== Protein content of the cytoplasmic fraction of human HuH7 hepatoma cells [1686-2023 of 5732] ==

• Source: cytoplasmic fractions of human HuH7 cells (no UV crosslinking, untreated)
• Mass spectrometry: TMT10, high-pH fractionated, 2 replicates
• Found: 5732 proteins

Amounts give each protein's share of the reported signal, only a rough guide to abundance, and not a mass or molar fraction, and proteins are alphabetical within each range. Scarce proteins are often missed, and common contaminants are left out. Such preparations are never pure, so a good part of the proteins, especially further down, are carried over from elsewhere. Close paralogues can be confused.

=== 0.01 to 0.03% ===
• A0A087WSV8, Nucleobindin 2, isoform CRA_b
• AAMP, Angio-associated migratory cell protein
• AAR2, Protein AAR2 homolog
• ABCB7, ATP-binding cassette sub-family B member 7, mitochondrial
• ABCC2, ATP-binding cassette sub-family C member 2
• ABHD14A-ACY1, Protein ABHD14A-ACY1
• ACTR1A, Alpha-centractin
• ADAM10, Disintegrin and metalloproteinase domain-containing protein 10
• AGFG1, Arf-GAP domain and FG repeat-containing protein 1
• AGPAT1, 1-acyl-sn-glycerol-3-phosphate acyltransferase alpha
• AIP, AH receptor-interacting protein
• AK1, Adenylate kinase isoenzyme 1
• AKR1A1, Aldo-keto reductase family 1 member A1
• ANAPC4, Anaphase-promoting complex subunit 4
• ANK2, Ankyrin-2
• ANKLE2, Ankyrin repeat and LEM domain-containing protein 2
• ANKRD52, Serine/threonine-protein phosphatase 6 regulatory ankyrin repeat subunit C
• AP2A2, AP-2 complex subunit alpha-2
• APRT, Adenine phosphoribosyltransferase
• AQR, RNA helicase aquarius
• ARF3, ADP-ribosylation factor 3
• ARFIP2, Arfaptin-2
• ARHGAP29, Rho GTPase-activating protein 29
• ARHGEF7, Rho guanine nucleotide exchange factor 7
• ARMT1, Damage-control phosphatase ARMT1
• ARPC5, Actin-related protein 2/3 complex subunit 5
• AS3MT, Arsenite methyltransferase
• ASCC2, Activating signal cointegrator 1 complex subunit 2
• ASNSD1, Asparagine synthetase domain-containing protein 1
• ATP1B3, Sodium/potassium-transporting ATPase subunit beta-3
• ATP5F1E, ATP synthase F(1) complex subunit epsilon, mitochondrial
• ATP6V0D1, V-type proton ATPase subunit d 1
• ATRX, Transcriptional regulator ATRX
• AVL9, Late secretory pathway protein AVL9 homolog
• BAG3, BAG family molecular chaperone regulator 3
• BLVRA, Biliverdin reductase A
• BPNT1, 3'(2'),5'-bisphosphate nucleotidase 1
• C12ORF45, NOP protein chaperone 1
• CALCOCO2, Calcium-binding and coiled-coil domain-containing protein 2
• CAPN2, Calpain-2 catalytic subunit
• CBR1, Carbonyl reductase [NADPH] 1
• CCDC53, WASH complex subunit CCDC53
• CCZ1B, Vacuolar fusion protein CCZ1 homolog B
• CDC16, Cell division cycle protein 16 homolog
• CDC42, Cell division control protein 42 homolog
• CDC42BPB, Serine/threonine-protein kinase MRCK beta
• CDC5L, Cell division cycle 5-like protein
• CDK5RAP2, CDK5 regulatory subunit-associated protein 2
• CDK5RAP3, CDK5 regulatory subunit-associated protein 3
• CDK6, Cyclin-dependent kinase 6
• CEP192, Centrosomal protein of 192 kDa
• CHMP1A, Charged multivesicular body protein 1a
• CHMP7, Charged multivesicular body protein 7
• CIAPIN1, Anamorsin
• CLIC4, Chloride intracellular channel protein 4
• COG2, Conserved oligomeric Golgi complex subunit 2
• COG5, Conserved oligomeric Golgi complex subunit 5
• COPS4, COP9 signalosome complex subunit 4
• CRAT, Carnitine O-acetyltransferase
• CTSB, Cathepsin B
• CTSZ, Cathepsin Z
• CUX1, Protein CASP
• CYB5R1, NADH-cytochrome b5 reductase 1
• CYP20A1, Cytochrome P450 20A1
• DCAF13, DDB1- and CUL4-associated factor 13
• DCPS, m7GpppX diphosphatase
• DDX18, ATP-dependent RNA helicase DDX18
• DDX28, Probable ATP-dependent RNA helicase DDX28
• DDX47, Probable ATP-dependent RNA helicase DDX47
• DECR2, Peroxisomal 2,4-dienoyl-CoA reductase
• DEK, Protein DEK
• DENND4C, DENN domain-containing protein 4C
• DHRS7, Dehydrogenase/reductase SDR family member 7
• DHX37, Probable ATP-dependent RNA helicase DHX37
• DICER1, Endoribonuclease Dicer
• DLGAP5, Disks large-associated protein 5
• DMD, Dystrophin
• DNAJC10, DnaJ homolog subfamily C member 10
• DNAJC8, DnaJ homolog subfamily C member 8
• DRG2, Developmentally-regulated GTP-binding protein 2
• DYNC1LI2, Cytoplasmic dynein 1 light intermediate chain 2
• EARS2, Probable glutamate--tRNA ligase, mitochondrial
• ECHDC1, Ethylmalonyl-CoA decarboxylase
• EDC3, Enhancer of mRNA-decapping protein 3
• EEF1B2, Elongation factor 1-beta
• EEFSEC, Selenocysteine-specific elongation factor
• EIF2B4, Translation initiation factor eIF-2B subunit delta
• EIF4E, Eukaryotic translation initiation factor 4E
• EIF6, Eukaryotic translation initiation factor 6
• EPS8L2, Epidermal growth factor receptor kinase substrate 8-like protein 2
• ERGIC3, Endoplasmic reticulum-Golgi intermediate compartment protein 3
• ERLEC1, Endoplasmic reticulum lectin 1
• ERP44, Endoplasmic reticulum resident protein 44
• ESYT2, Extended synaptotagmin-2
• EXOC7, Exocyst complex component 7
• F8W031, DUF3456 domain-containing protein
• FAM107B, Protein FAM107B
• FASTKD2, FAST kinase domain-containing protein 2, mitochondrial
• FBL, rRNA 2'-O-methyltransferase fibrillarin
• FBXW11, F-box/WD repeat-containing protein 11
• FKBP10, Peptidyl-prolyl cis-trans isomerase FKBP10
• FKBP3, Peptidyl-prolyl cis-trans isomerase FKBP3
• FURIN, Furin
• GATB, Glutamyl-tRNA(Gln) amidotransferase subunit B, mitochondrial
• GBE1, 1,4-alpha-glucan-branching enzyme
• GGT1, Gamma-glutamyltranspeptidase 1
• GHITM, Growth hormone-inducible transmembrane protein
• GK, Glycerol kinase
• GOLGA5, Golgin subfamily A member 5
• GOLGA7, Golgin subfamily A member 7
• GOLPH3, Golgi phosphoprotein 3
• GPATCH4, G patch domain-containing protein 4
• GPC3, Glypican-3
• GTF2B, Transcription initiation factor IIB
• GTF2E1, General transcription factor IIE subunit 1
• H1-5, Histone H1.5
• HDAC6, Protein deacetylase HDAC6
• HDHD5, Haloacid dehalogenase-like hydrolase domain-containing 5
• HECTD3, E3 ubiquitin-protein ligase HECTD3
• HERC1, Probable E3 ubiquitin-protein ligase HERC1
• HIRIP3, HIRA-interacting protein 3
• HLTF, Helicase-like transcription factor
• HMBS, Porphobilinogen deaminase
• HMGB3, High mobility group protein B3
• HMMR, Hyaluronan mediated motility receptor
• HMOX2, Heme oxygenase 2
• HNMT, Histamine N-methyltransferase
• HNRNPDL, Heterogeneous nuclear ribonucleoprotein D-like
• HSPBP1, Hsp70-binding protein 1
• HTATIP2, Protein HTATIP2
• ILF2, Interleukin enhancer-binding factor 2
• ILKAP, Integrin-linked kinase-associated serine/threonine phosphatase 2C
• IMPA2, Inositol monophosphatase 2
• INPPL1, Phosphatidylinositol 3,4,5-trisphosphate 5-phosphatase 2
• IPO8, Importin-8
• IRF2BP2, Interferon regulatory factor 2-binding protein 2
• ISOC1, Isochorismatase domain-containing protein 1
• ITCH, E3 ubiquitin-protein ligase Itchy homolog
• IVNS1ABP, Influenza virus NS1A-binding protein
• JMJD6, Bifunctional arginine demethylase and lysyl-hydroxylase JMJD6
• KIAA1143, Uncharacterized protein KIAA1143
• KIF3B, Kinesin-like protein KIF3B
• KIN, DNA/RNA-binding protein KIN17
• LAMA5, Laminin subunit alpha-5
• LCP1, Plastin-2
• LIMS1, LIM and senescent cell antigen-like-containing domain protein 1
• LMCD1, LIM and cysteine-rich domains protein 1
• LPGAT1, Acyl-CoA:lysophosphatidylglycerol acyltransferase 1
• LPP, Lipoma-preferred partner
• MAD1L1, Mitotic spindle assembly checkpoint protein MAD1
• MALT1, Mucosa-associated lymphoid tissue lymphoma translocation protein 1
• MAN1A1, Mannosyl-oligosaccharide 1,2-alpha-mannosidase IA
• MAOA, Amine oxidase [flavin-containing] A
• MAP2K2, Dual specificity mitogen-activated protein kinase kinase 2
• MAP7D1, MAP7 domain-containing protein 1
• MARK2, Serine/threonine-protein kinase MARK2
• MAVS, Mitochondrial antiviral-signaling protein
• MCC, Colorectal mutant cancer protein
• MET, Hepatocyte growth factor receptor
• MGME1, Mitochondrial genome maintenance exonuclease 1
• MIPEP, Mitochondrial intermediate peptidase
• MKRN2, Probable E3 ubiquitin-protein ligase makorin-2
• MMS19, MMS19 nucleotide excision repair protein homolog
• MRPL22, 39S ribosomal protein L22, mitochondrial
• MRPL38, Large ribosomal subunit protein mL38
• MRPL39, Large ribosomal subunit protein mL39
• MRPL40, Large ribosomal subunit protein mL40
• MRPS31, Small ribosomal subunit protein mS31
• MTA2, Metastasis-associated protein MTA2
• MTMR14, Phosphatidylinositol-3,5-bisphosphate 3-phosphatase MTMR14
• MYBBP1A, Myb-binding protein 1A
• MYO1E, Unconventional myosin-Ie
• NACC1, Nucleus accumbens-associated protein 1
• NAP1L1, Nucleosome assembly protein 1-like 1
• NARS2, Asparaginyl-tRNA synthetase
• NAT10, RNA cytidine acetyltransferase
• NBEAL1, Neurobeachin-like protein 1
• NCK1, SH2/SH3 adapter protein NCK1
• NDC80, Kinetochore protein NDC80 homolog
• NECTIN2, Nectin-2
• NELFA, Negative elongation factor A
• NELFB, Negative elongation factor B
• NEU1, Sialidase-1
• NIBAN2, Protein Niban 2
• NMD3, 60S ribosomal export protein NMD3
• NOB1, RNA-binding protein NOB1
• NOP2, Probable 28S rRNA (cytosine(4447)-C(5))-methyltransferase
• NOSIP, Nitric oxide synthase-interacting protein
• NRP1, Neuropilin-1
• NUP188, Nucleoporin NUP188
• NUSAP1, Nucleolar and spindle-associated protein 1
• OCRL, Inositol polyphosphate 5-phosphatase OCRL
• ORC2, Origin recognition complex subunit 2
• OTUB1, Ubiquitin thioesterase OTUB1
• PACS1, Phosphofurin acidic cluster sorting protein 1
• PACSIN3, Protein kinase C and casein kinase substrate in neurons protein 3
• PAH, Phenylalanine-4-hydroxylase
• PAPSS2, Bifunctional 3'-phosphoadenosine 5'-phosphosulfate synthase 2
• PARN, Poly(A)-specific ribonuclease PARN
• PCID2, PCI domain-containing protein 2
• PDHB, Pyruvate dehydrogenase E1 component subunit beta, mitochondrial
• PDXDC1, Pyridoxal-dependent decarboxylase domain-containing protein 1
• PEX14, Peroxisomal membrane protein PEX14
• PI4KB, Phosphatidylinositol 4-kinase beta
• PKP2, Plakophilin-2
• PLD1, Phospholipase D1
• PLK1, Serine/threonine-protein kinase PLK1
• PLRG1, Pleiotropic regulator 1
• POGLUT2, Protein O-glucosyltransferase 2
• POLDIP2, Polymerase delta-interacting protein 2
• POLR1A, DNA-directed RNA polymerase I subunit RPA1
• PPCS, Phosphopantothenate--cysteine ligase
• PPP2R1B, Serine/threonine-protein phosphatase 2A 65 kDa regulatory subunit A beta isoform
• PPP2R5D, Serine/threonine-protein phosphatase 2A 56 kDa regulatory subunit delta isoform
• PRKACB, cAMP-dependent protein kinase catalytic subunit beta
• PRKAG1, 5'-AMP-activated protein kinase subunit gamma-1
• PRPF31, U4/U6 small nuclear ribonucleoprotein Prp31
• PRPSAP2, Phosphoribosyl pyrophosphate synthase-associated protein 2
• PRRC2B, Protein PRRC2B
• PSMB2, Proteasome subunit beta type-2
• PTGES2, Prostaglandin E synthase 2
• PTK2, Focal adhesion kinase 1
• PTPN2, Tyrosine-protein phosphatase non-receptor type 2
• PTPN6, Tyrosine-protein phosphatase non-receptor type 6
• PYCR2, Pyrroline-5-carboxylate reductase 2
• QDPR, Dihydropteridine reductase
• QNG1, Queuosine 5'-phosphate N-glycosylase/hydrolase
• QPRT, Nicotinate-nucleotide pyrophosphorylase [carboxylating]
• QRICH1, Transcriptional regulator QRICH1
• RAB18, Ras-related protein Rab-18
• RAB21, Ras-related protein Rab-21
• RAB2A, Ras-related protein Rab-2A
• RAD23B, UV excision repair protein RAD23 homolog B
• RALA, Ras-related protein Ral-A
• RALBP1, RalA-binding protein 1
• RAPH1, Ras-associated and pleckstrin homology domains-containing protein 1
• RASAL2, Ras GTPase-activating protein nGAP
• RBM22, Pre-mRNA-splicing factor RBM22
• RBM25, RNA-binding protein 25
• RBM26, RNA-binding protein 26
• RBM3, RNA-binding protein 3
• RBM6, RNA-binding protein 6
• RDH11, Retinol dehydrogenase 11
• RER1, Protein RER1
• RETSAT, All-trans-retinol 13,14-reductase
• RHOA, Transforming protein RhoA
• RHPN2, Rhophilin-2
• RPL14, Large ribosomal subunit protein eL14
• RRP15, RRP15-like protein
• RTFDC1, Protein RTF2 homolog
• SACS, Sacsin
• SARS1, Serine--tRNA ligase, cytoplasmic
• SBF1, Myotubularin-related protein 5
• SDC4, Syndecan-4
• SDE2, Splicing regulator SDE2
• SEC24B, Protein transport protein Sec24B
• SEC61A1, Protein transport protein Sec61 subunit alpha isoform 1
• SELENBP1, Methanethiol oxidase
• SERF2, Small EDRK-rich factor 2
• SETDB1, Histone-lysine N-methyltransferase SETDB1
• SF3A3, Splicing factor 3A subunit 3
• SFN, 14-3-3 protein sigma
• SGPL1, Sphingosine-1-phosphate lyase 1
• SLC16A7, Monocarboxylate transporter 2
• SLC25A11, Mitochondrial 2-oxoglutarate/malate carrier protein
• SLC38A2, Sodium-coupled neutral amino acid symporter 2
• SMARCA1, Probable global transcription activator SNF2L1
• SMG7, Nonsense-mediated mRNA decay factor SMG7
• SMYD2, N-lysine methyltransferase SMYD2
• SNRPA1, U2 small nuclear ribonucleoprotein A'
• SORBS1, Sorbin and SH3 domain-containing protein 1
• SORBS3, Vinexin
• SORD, Sorbitol dehydrogenase
• SOS1, Son of sevenless homolog 1
• SOX9, Transcription factor SOX-9
• SPAG7, Sperm-associated antigen 7
• SRP14, Signal recognition particle 14 kDa protein
• SRSF7, Serine/arginine-rich-splicing factor 7
• STOM, Stomatin
• STOML2, Stomatin-like protein 2, mitochondrial
• STX5, Syntaxin-5
• STXBP3, Syntaxin-binding protein 3
• SUPV3L1, ATP-dependent RNA helicase SUPV3L1, mitochondrial
• SYNRG, Synergin gamma
• TARS2, Threonine--tRNA ligase, mitochondrial
• TBC1D23, TBC1 domain family member 23
• TBCB, Tubulin-folding cofactor B
• TBCE, Tubulin-specific chaperone E
• TELO2, Telomere length regulation protein TEL2 homolog
• TEX264, Testis-expressed protein 264
• TFAM, Transcription factor A, mitochondrial
• THBS1, Thrombospondin-1
• TIMELESS, Protein timeless homolog
• TLE1, Transducin-like enhancer protein 1
• TMCO1, Calcium load-activated calcium channel
• TMED9, Transmembrane emp24 domain-containing protein 9
• TMEM87A, Transmembrane protein 87A
• TMX3, Protein disulfide-isomerase TMX3
• TOR4A, Torsin-4A
• TPM1, Tropomyosin alpha-1 chain
• TRIM33, E3 ubiquitin-protein ligase TRIM33
• TRIP12, E3 ubiquitin-protein ligase TRIP12
• TRIP13, Pachytene checkpoint protein 2 homolog
• TRMT1, tRNA (guanine(26)-N(2))-dimethyltransferase
• TRMT10C, tRNA methyltransferase 10 homolog C
• TRMT1L, tRNA (guanine(27)-N(2))-dimethyltransferase
• TRMT5, tRNA (guanine(37)-N(1))-methyltransferase
• TSFM, Elongation factor Ts, mitochondrial
• TTC17, Tetratricopeptide repeat protein 17
• TUBGCP2, Gamma-tubulin complex component 2
• TUBGCP3, Gamma-tubulin complex component 3
• UACA, Uveal autoantigen with coiled-coil domains and ankyrin repeats
• UBE2M, NEDD8-conjugating enzyme Ubc12
• UBR3, E3 ubiquitin-protein ligase UBR3
• UNC13B, Protein unc-13 homolog B
• UPF3B, Regulator of nonsense transcripts 3B
• UQCRC1, Cytochrome b-c1 complex subunit 1, mitochondrial
• UQCRFS1, Cytochrome b-c1 complex subunit Rieske, mitochondrial
• USP39, U4/U6.U5 tri-snRNP-associated protein 2
• USP8, Ubiquitin carboxyl-terminal hydrolase 8
• UTP25, U3 small nucleolar RNA-associated protein 25 homolog
• VASN, Vasorin
• VPS33B, Vacuolar protein sorting-associated protein 33B
• VPS36, Vacuolar protein-sorting-associated protein 36
• VPS45, Vacuolar protein sorting-associated protein 45
• VPS50, Syndetin
• VPS53, Vacuolar protein sorting-associated protein 53 homolog
• WDR5, WD repeat-containing protein 5
• WDR61, WD repeat-containing protein 61
• WDR62, WD repeat-containing protein 62
• WIPI2, WD repeat domain phosphoinositide-interacting protein 2
• XPNPEP3, Xaa-Pro aminopeptidase 3
• XRCC1, DNA repair protein XRCC1
• YKT6, Synaptobrevin homolog YKT6
• YTHDF3, YTH domain-containing family protein 3
• ZC3HAV1L, Zinc finger CCCH-type antiviral protein 1-like
• ZNHIT6, Box C/D snoRNA protein 1
• ZPR1, Zinc finger protein ZPR1